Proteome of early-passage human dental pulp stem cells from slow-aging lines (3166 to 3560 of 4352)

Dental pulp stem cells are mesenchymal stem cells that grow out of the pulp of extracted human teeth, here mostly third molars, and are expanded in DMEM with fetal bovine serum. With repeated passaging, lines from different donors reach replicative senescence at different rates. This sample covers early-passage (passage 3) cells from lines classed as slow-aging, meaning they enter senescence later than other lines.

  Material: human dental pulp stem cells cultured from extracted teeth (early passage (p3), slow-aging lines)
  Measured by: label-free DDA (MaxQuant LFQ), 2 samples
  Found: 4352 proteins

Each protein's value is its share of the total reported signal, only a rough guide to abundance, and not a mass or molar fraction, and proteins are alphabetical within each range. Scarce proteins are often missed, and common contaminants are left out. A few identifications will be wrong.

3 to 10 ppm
  AARSD1, Alanyl-tRNA editing protein Aarsd1
  ABCC6, ATP-binding cassette sub-family C member 6
  ABCD3, ATP-binding cassette sub-family D member 3
  ABHD12, Lysophosphatidylserine lipase ABHD12
  ACAD11, Acyl-CoA dehydrogenase family member 11
  ACADS, Short-chain specific acyl-CoA dehydrogenase, mitochondrial
  ACSL1, Long-chain-fatty-acid--CoA ligase 1
  ACSS3, Acyl-CoA synthetase short-chain family member 3, mitochondrial
  ACY1, Aminoacylase-1
  AEBP1, Adipocyte enhancer-binding protein 1
  AFDN, Afadin
  AKAP8, A-kinase anchor protein 8
  AKR1C1, Aldo-keto reductase family 1 member C1
  ALKBH5, RNA demethylase ALKBH5
  ANKRD17, Ankyrin repeat domain-containing protein 17
  ANO10, Anoctamin-10
  APIP, Methylthioribulose-1-phosphate dehydratase
  AQR, RNA helicase aquarius
  ARFIP2, Arfaptin-2
  ARHGAP12, Rho GTPase-activating protein 12
  ARHGAP29, Rho GTPase-activating protein 29
  ARL2BP, ADP-ribosylation factor-like protein 2-binding protein
  ARMC6, Armadillo repeat-containing protein 6
  ARMC8, Armadillo repeat-containing protein 8
  ARPIN, Arpin
  ASCC2, Activating signal cointegrator 1 complex subunit 2
  ASF1A, Histone chaperone ASF1A
  ATG16L1, Autophagy-related protein 16-1
  ATP5ME, ATP synthase F(0) complex subunit e, mitochondrial
  ATP5MF, ATP synthase F(0) complex subunit f, mitochondrial
  ATPAF1, ATP synthase mitochondrial F1 complex assembly factor 1
  BAD, Bcl2-associated agonist of cell death
  BAIAP2, BAR/IMD domain-containing adapter protein 2
  BAZ1B, Tyrosine-protein kinase BAZ1B
  BCAP31, B-cell receptor-associated protein 31
  BCL10, B-cell lymphoma/leukemia 10
  BDH2, Dehydrogenase/reductase SDR family member 6
  BLOC1S3, Biogenesis of lysosome-related organelles complex 1 subunit 3
  BOD1L1, Biorientation of chromosomes in cell division protein 1-like 1
  BORCS5, BLOC-1-related complex subunit 5
  C19orf25, UPF0449 protein C19orf25
  C1orf198, Uncharacterized protein C1orf198
  C8orf33, UPF0488 protein C8orf33
  CAMSAP1, Calmodulin-regulated spectrin-associated protein 1
  CASTOR2, Cytosolic arginine sensor for mTORC1 subunit 2
  CCDC127, Coiled-coil domain-containing protein 127
  CCDC25, Coiled-coil domain-containing protein 25
  CCDC32, Coiled-coil domain-containing protein 32
  CCDC88A, Girdin
  CCDC92, Coiled-coil domain-containing protein 92
  CCNK, Cyclin-K
  CD2BP2, CD2 antigen cytoplasmic tail-binding protein 2
  CDC27, Cell division cycle protein 27 homolog
  CDC34, Ubiquitin-conjugating enzyme E2 R1
  CDC42BPA, Serine/threonine-protein kinase MRCK alpha
  CDK2/CDK3, Cyclin-dependent kinase 2
  CDKN1A, Cyclin-dependent kinase inhibitor 1
  CDR2, Cerebellar degeneration-related protein 2
  CEBPZ, CCAAT/enhancer-binding protein zeta
  CES2, Cocaine esterase
  CFAP36, Cilia- and flagella-associated protein 36
  CGNL1, Cingulin-like protein 1
  CHMP3, Charged multivesicular body protein 3
  CHTOP, Chromatin target of PRMT1 protein
  CLN5, Bis(monoacylglycero)phosphate synthase CLN5
  CMC1, COX assembly mitochondrial protein homolog
  CNOT2, CCR4-NOT transcription complex subunit 2
  COA6, Cytochrome c oxidase assembly factor 6 homolog
  COG5, Conserved oligomeric Golgi complex subunit 5
  COG7, Conserved oligomeric Golgi complex subunit 7
  COMMD1, COMM domain-containing protein 1
  COMMD5, COMM domain-containing protein 5
  COX17, Cytochrome c oxidase copper chaperone
  COX6C, Cytochrome c oxidase subunit 6C
  COX7A2L, Cytochrome c oxidase subunit 7A2-like, mitochondrial
  CPS1, Carbamoyl-phosphate synthase [ammonia], mitochondrial
  CPSF1, Cleavage and polyadenylation specificity factor subunit 1
  CPSF2, Cleavage and polyadenylation specificity factor subunit 2
  CPT2, Carnitine O-palmitoyltransferase 2, mitochondrial
  CRLF3, Cytokine receptor-like factor 3
  CTNNAL1, Alpha-catulin
  CWC27, Spliceosome-associated protein CWC27 homolog
  CWF19L1, CWF19-like protein 1
  CYBRD1, Plasma membrane ascorbate-dependent reductase CYBRD1
  CYP51A1, Lanosterol 14-alpha demethylase
  DCBLD2, Discoidin, CUB and LCCL domain-containing protein 2
  DCLK1, Serine/threonine-protein kinase DCLK1
  DCP1A, mRNA-decapping enzyme 1A
  DDX23, Probable ATP-dependent RNA helicase DDX23
  DDX24, ATP-dependent RNA helicase DDX24
  DENND10P1, Putative DENN domain-containing protein 10 B
  DHX8, ATP-dependent RNA helicase DHX8
  DIS3L2, DIS3-like exonuclease 2
  DNAJB2, DnaJ homolog subfamily B member 2
  DNAJC5, DnaJ homolog subfamily C member 5
  DNM1, Dynamin-1
  DNPH1, 5-hydroxymethyl-dUMP N-hydrolase
  DOCK1, Dedicator of cytokinesis protein 1
  DOCK11, Dedicator of cytokinesis protein 11
  DPP8, Dipeptidyl peptidase 8
  DSP, Desmoplakin
  DUSP12, Dual specificity protein phosphatase 12
  EARS2, Nondiscriminating glutamyl-tRNA synthetase EARS2, mitochondrial
  EIF1AD, Probable RNA-binding protein EIF1AD
  EIPR1, EARP and GARP complex-interacting protein 1
  ELOA, Elongin-A
  ELP3, Elongator complex protein 3
  EMG1, Ribosomal RNA small subunit methyltransferase NEP1
  ENDOD1, Endonuclease domain-containing 1 protein
  ENTPD1, Ectonucleoside triphosphate diphosphohydrolase 1
  EXD2, Exonuclease 3'-5' domain-containing protein 2
  EXOSC1, Exosome complex component CSL4
  EXOSC2, Exosome complex component RRP4
  EXOSC8, Exosome complex component RRP43
  FAM120B, Constitutive coactivator of peroxisome proliferator-activated receptor gamma
  FBLN5, Fibulin-5
  FCHSD1, F-BAR and double SH3 domains protein 1
  FLYWCH2, FLYWCH family member 2
  FN3KRP, Ketosamine-3-kinase
  FOCAD, Focadhesin
  GCC1, GRIP and coiled-coil domain-containing protein 1
  GFM2, Ribosome-releasing factor 2, mitochondrial
  GLA, Alpha-galactosidase A
  GLMN, Glomulin
  GLMP, Glycosylated lysosomal membrane protein
  GLYR1, Cytokine-like nuclear factor N-PAC
  GORAB, RAB6-interacting golgin
  GOT1L1, Putative aspartate aminotransferase, cytoplasmic 2
  GSTT1, Glutathione S-transferase theta-1
  GTPBP4, GTP-binding protein 4
  HEATR5A, HEAT repeat-containing protein 5A
  HECTD4, Probable E3 ubiquitin-protein ligase HECTD4
  HELZ, Probable helicase with zinc finger domain
  HGH1, Protein HGH1 homolog
  HMGN3/HMGN2, High mobility group nucleosome-binding domain-containing protein 3
  HTATIP2, Protein HTATIP2
  HTT, Huntingtin
  ILKAP, Integrin-linked kinase-associated serine/threonine phosphatase 2C
  IMPACT, Protein IMPACT
  INTS3, Integrator complex subunit 3
  IPO11, Importin-11
  IRF9, Interferon regulatory factor 9
  ISY1, Pre-mRNA-splicing factor ISY1 homolog
  ITGA1, Integrin alpha-1
  ITGA11, Integrin alpha-11
  ITGA6, Integrin alpha-6
  ITGBL1, Integrin beta-like protein 1
  JUND, Transcription factor JunD
  KCNMA1, Calcium-activated potassium channel subunit alpha-1
  KDM5D, Lysine-specific demethylase 5D
  KIF13A, Kinesin-like protein KIF13A
  KIF13B, Kinesin-like protein KIF13B
  KIF15, Kinesin-like protein KIF15
  KIF2A, Kinesin-like protein KIF2A
  KIRREL1, Kin of IRRE-like protein 1
  KNTC1, Kinetochore-associated protein 1
  KRI1, Protein KRI1 homolog
  KTI12, Protein KTI12 homolog
  LACTB, Serine beta-lactamase-like protein LACTB, mitochondrial
  LAMTOR2, Ragulator complex protein LAMTOR2
  LARP4B, La-related protein 4B
  LARP6, La-related protein 6
  LARP7, La-related protein 7
  LAS1L, Ribosomal biogenesis protein LAS1L
  LEMD2, LEM domain-containing protein 2
  LEMD3, Inner nuclear membrane protein Man1
  LETM1, Mitochondrial proton/calcium exchanger protein
  LPAR1, Lysophosphatidic acid receptor 1
  LPCAT2, Lysophosphatidylcholine acyltransferase 2
  LRCH4, Leucine-rich repeat and calponin homology domain-containing protein 4
  LRRC15, Leucine-rich repeat-containing protein 15
  LRRCC1, Leucine-rich repeat and coiled-coil domain-containing protein 1
  LUC7L, Putative RNA-binding protein Luc7-like 1
  LYRM7, Complex III assembly factor LYRM7
  M6PR, Cation-dependent mannose-6-phosphate receptor
  MAD2L1, Mitotic spindle assembly checkpoint protein MAD2A
  MAK16, Protein MAK16 homolog
  MAPK8, Mitogen-activated protein kinase 8
  MAPK9/MAPK10, Mitogen-activated protein kinase 9
  MARK2, Serine/threonine-protein kinase MARK2
  MBD2, Methyl-CpG-binding domain protein 2
  MDN1, Midasin
  MEA1, Male-enhanced antigen 1
  MECP2, Methyl-CpG-binding protein 2
  METTL13, eEF1A lysine and N-terminal methyltransferase
  METTL26, Methyltransferase-like 26
  METTL3, N(6)-adenosine-methyltransferase catalytic subunit METTL3
  MFAP1, Microfibrillar-associated protein 1
  MORC3, MORC family CW-type zinc finger protein 3
  MORC4, MORC family CW-type zinc finger protein 4
  MPDZ, Multiple PDZ domain protein
  MPP1, 55 kDa erythrocyte membrane protein
  MRPL11, Large ribosomal subunit protein uL11m
  MRPL13, Large ribosomal subunit protein uL13m
  MRPL14, Large ribosomal subunit protein uL14m
  MRPL39, Large ribosomal subunit protein mL39
  MRPL46, Large ribosomal subunit protein mL46
  MRPL47, Large ribosomal subunit protein uL29m
  MRPL50, Large ribosomal subunit protein mL50
  MRPL58, Large ribosomal subunit protein mL62
  MRPS17, Small ribosomal subunit protein uS17m
  MRPS18B, Small ribosomal subunit protein mS40
  MRPS30, Large ribosomal subunit protein mL65
  MRPS34, Small ribosomal subunit protein mS34
  MTA1, Metastasis-associated protein MTA1
  MTCH1, Mitochondrial carrier homolog 1
  MTMR1, Phosphatidylinositol-3-phosphate phosphatase MTMR1
  MTMR2, Phosphatidylinositol-3,5-bisphosphate 3-phosphatase MTMR2
  MTR, Methionine synthase
  MTX2, Metaxin-2
  MVK, Mevalonate kinase
  MYH15, Myosin-15
  MYPN, Myopalladin
  MYRFL, Myelin regulatory factor-like protein
  MZT2A/MZT2B, Mitotic-spindle organizing protein 2A
  NAB2, NGFI-A-binding protein 2
  NACAD, NAC-alpha domain-containing protein 1
  NACC1, Nucleus accumbens-associated protein 1
  NADK2, NAD kinase 2, mitochondrial
  NAT1, Arylamine N-acetyltransferase 1
  NBAS, NBAS subunit of NRZ tethering complex
  NDUFA12, NADH dehydrogenase [ubiquinone] 1 alpha subcomplex subunit 12
  NDUFA13, NADH dehydrogenase [ubiquinone] 1 alpha subcomplex subunit 13
  NDUFAF4, NADH dehydrogenase [ubiquinone] 1 alpha subcomplex assembly factor 4
  NDUFB4, NADH dehydrogenase [ubiquinone] 1 beta subcomplex subunit 4
  NDUFS5, NADH dehydrogenase [ubiquinone] iron-sulfur protein 5
  NELFE, Negative elongation factor E
  NIF3L1, NIF3-like protein 1
  NIPBL, Nipped-B-like protein
  NIPSNAP3A, Protein NipSnap homolog 3A
  NME7, Nucleoside diphosphate kinase homolog 7
  NMNAT1, Nicotinamide/nicotinic acid mononucleotide adenylyltransferase 1
  NMRAL1, NmrA-like family domain-containing protein 1
  NOB1, RNA-binding protein NOB1
  NOC2L, Nucleolar complex protein 2 homolog
  NOC3L, Nucleolar complex protein 3 homolog
  NOL11, Nucleolar protein 11
  NOL9, Polynucleotide 5'-hydroxyl-kinase NOL9
  NPC1, NPC intracellular cholesterol transporter 1
  NT5DC2, 5'-nucleotidase domain-containing protein 2
  NTAN1, Protein N-terminal asparagine amidohydrolase
  NUB1, NEDD8 ultimate buster 1
  NUP188, Nucleoporin NUP188
  NXF1, Nuclear RNA export factor 1
  OCRL, Inositol polyphosphate 5-phosphatase OCRL
  OS9, Protein OS-9
  OSBPL11, Oxysterol-binding protein-related protein 11
  OSBPL2, Oxysterol-binding protein-related protein 2
  OSBPL8, Oxysterol-binding protein
  OSBPL9, Oxysterol-binding protein-related protein 9
  OXR1, Oxidation resistance protein 1
  P3H2, Prolyl 3-hydroxylase 2
  PAF1, RNA polymerase II-associated factor 1 homolog
  PAG1, Phosphoprotein associated with glycosphingolipid-enriched microdomains 1
  PAK4, Serine/threonine-protein kinase PAK 4
  PCYT2, Ethanolamine-phosphate cytidylyltransferase
  PEX5, Peroxisomal targeting signal 1 receptor
  PGM2L1, Glucose 1,6-bisphosphate synthase
  PGPEP1, Pyroglutamyl-peptidase 1
  PI4K2A, Phosphatidylinositol 4-kinase type 2-alpha
  PIGS, GPI-anchor transamidase component PIGS
  PIK3R1, Phosphatidylinositol 3-kinase regulatory subunit alpha
  PIK3R2, Phosphatidylinositol 3-kinase regulatory subunit beta
  PIR, Pirin
  PNO1, RNA-binding protein PNO1
  POLR1B, DNA-directed RNA polymerase I subunit RPA2
  POLR2H, DNA-directed RNA polymerases I, II, and III subunit RPABC3
  POLR2I, DNA-directed RNA polymerase II subunit RPB9
  POLR2L, DNA-directed RNA polymerases I, II, and III subunit RPABC5
  POLR2M, DNA-directed RNA polymerase II subunit GRINL1A
  PPIP5K2, Inositol hexakisphosphate and diphosphoinositol-pentakisphosphate kinase 2
  PPP1R10, Serine/threonine-protein phosphatase 1 regulatory subunit 10
  PPP1R13L, RelA-associated inhibitor
  PPP2R1B, Serine/threonine-protein phosphatase 2A 65 kDa regulatory subunit A beta isoform
  PPP2R5C, Serine/threonine-protein phosphatase 2A 56 kDa regulatory subunit gamma isoform
  PRPF38A, Pre-mRNA-splicing factor 38A
  PSMG2, Proteasome assembly chaperone 2
  PUM3, Pumilio homolog 3
  PUS7, Pseudouridylate synthase 7 homolog
  RAB12, Ras-related protein Rab-12
  RAB2B, Ras-related protein Rab-2B
  RABGAP1L, Rab GTPase-activating protein 1-like
  RABL3, Rab-like protein 3
  RABL6, Rab-like protein 6
  RALGPS2, Ras-specific guanine nucleotide-releasing factor RalGPS2
  RASA2, Ras GTPase-activating protein 2
  RBM12B, RNA-binding protein 12B
  RBM22, Pre-mRNA-splicing factor RBM22
  RBM26, RNA-binding protein 26
  RETREG2, Reticulophagy regulator 2
  RFC5, Replication factor C subunit 5
  RIGI, Antiviral innate immune response receptor RIG-I
  RNF14, E3 ubiquitin-protein ligase RNF14
  RNF2, E3 ubiquitin-protein ligase RING2
  RNF20, E3 ubiquitin-protein ligase BRE1A
  RNMT, mRNA cap guanine-N(7) methyltransferase
  RP2, Protein XRP2
  RPF2, Ribosome production factor 2 homolog
  RPL7L1, Ribosomal protein uL30-like
  RPP30, Ribonuclease P protein subunit p30
  RPP40, Ribonuclease P protein subunit p40
  RRP9, U3 small nucleolar RNA-interacting protein 2
  RWDD1, RWD domain-containing protein 1
  RWDD4, RWD domain-containing protein 4
  S100A3, Protein S100-A3
  SACM1L, Phosphatidylinositol-3-phosphatase SAC1
  SAMD4B, Protein Smaug homolog 2
  SAMM50, Sorting and assembly machinery component 50 homolog
  SBF1, Myotubularin-related protein 5
  SCAMP4, Secretory carrier-associated membrane protein 4
  SCCPDH, Saccharopine dehydrogenase-like oxidoreductase
  SEC14L2, SEC14-like protein 2
  SELENOH, Selenoprotein H
  SELENOO, Protein adenylyltransferase SelO, mitochondrial
  SF3B6, Splicing factor 3B subunit 6
  SGCE, Epsilon-sarcoglycan
  SHANK2, SH3 and multiple ankyrin repeat domains protein 2
  SHMT1, Serine hydroxymethyltransferase, cytosolic
  SIPA1L1, Signal-induced proliferation-associated 1-like protein 1
  SLC1A4, Neutral amino acid transporter A
  SLC38A2, Sodium-coupled neutral amino acid symporter 2
  SLC39A14, Metal cation symporter ZIP14
  SLC44A2, Choline transporter-like protein 2
  SLC4A1AP, Kanadaptin
  SMARCA1, SWI/SNF-related matrix-associated actin-dependent regulator of chromatin subfamily A member 1
  SMARCC1, SWI/SNF complex subunit SMARCC1
  SMPDL3A, Cyclic GMP-AMP phosphodiesterase SMPDL3A
  SNAP23, Synaptosomal-associated protein 23
  SP1, Transcription factor Sp1
  SPTLC2, Serine palmitoyltransferase 2
  SREK1, Splicing regulatory glutamine/lysine-rich protein 1
  SRPK2, SRSF protein kinase 2
  SRXN1, Sulfiredoxin-1
  SSH1, Protein phosphatase Slingshot homolog 1
  STAMBPL1, AMSH-like protease
  STARD13, StAR-related lipid transfer protein 13
  STING1, Stimulator of interferon genes protein
  SYMPK, Symplekin
  SYNJ2, Synaptojanin-2
  TAB2, TGF-beta-activated kinase 1 and MAP3K7-binding protein 2
  TAF10, Transcription initiation factor TFIID subunit 10
  TANC1, Protein TANC1
  TANK, TRAF family member-associated NF-kappa-B activator
  TAP1, Antigen peptide transporter 1
  TARS3, Threonine--tRNA ligase 2, cytoplasmic
  TBC1D5, TBC1 domain family member 5
  TBCEL, Tubulin-specific chaperone cofactor E-like protein
  TBL3, Transducin beta-like protein 3
  TCF12, Transcription factor 12
  TCF25, Ribosome quality control complex subunit TCF25
  TDRD7, Tudor domain-containing protein 7
  TEX10, Testis-expressed protein 10
  THOC6, THO complex subunit 6
  THSD4, Thrombospondin type-1 domain-containing protein 4
  THUMPD3, tRNA (guanine(6)-N(2))-methyltransferase THUMP3
  TIMM8B, Mitochondrial import inner membrane translocase subunit Tim8 B
  TIMP3, Metalloproteinase inhibitor 3
  TJAP1, Tight junction-associated protein 1
  TM9SF4, Transmembrane 9 superfamily member 4
  TMEM214, Transmembrane protein 214
  TRAPPC13, Trafficking protein particle complex subunit 13
  TRIP11, Thyroid receptor-interacting protein 11
  TRPC4AP, Short transient receptor potential channel 4-associated protein
  TSPAN4, Tetraspanin-4
  TTC39C, Tetratricopeptide repeat protein 39C
  UBAP1, Ubiquitin-associated protein 1
  UBAP2, Ubiquitin-associated protein 2
  UBE2Q1, Ubiquitin-conjugating enzyme E2 Q1
  UBL7, Ubiquitin-like protein 7
  UBR7, Putative E3 ubiquitin-protein ligase UBR7
  UCK2, Uridine-cytidine kinase 2
  UPF2, Regulator of nonsense transcripts 2
  URGCP, Up-regulator of cell proliferation
  USP13, Ubiquitin carboxyl-terminal hydrolase 13
  USP48, Ubiquitin carboxyl-terminal hydrolase 48
  UTP6, U3 small nucleolar RNA-associated protein 6 homolog
  UTY, Histone demethylase UTY
  VAPB, Vesicle-associated membrane protein-associated protein B/C
  VPS52, Vacuolar protein sorting-associated protein 52 homolog
  WASHC2C, WASH complex subunit 2C
  WDR36, WD repeat-containing protein 36
  WDR55, WD repeat-containing protein 55
  WFS1, Wolframin
  WLS, Protein wntless homolog
  XPO4, Exportin-4
  YARS2, Tyrosine--tRNA ligase, mitochondrial
  YPEL5, Protein yippee-like 5
  ZBTB7A, Zinc finger and BTB domain-containing protein 7A
  ZC3H14, Zinc finger CCCH domain-containing protein 14
  ZC3HAV1L, Zinc finger CCCH-type antiviral protein 1-like
  ZFP91, E3 ubiquitin-protein ligase ZFP91
  ZFYVE19, Abscission/NoCut checkpoint regulator
  ZFYVE21, Zinc finger FYVE domain-containing protein 21
  ZNF330, Zinc finger protein 330
  ZNF638, Zinc finger protein 638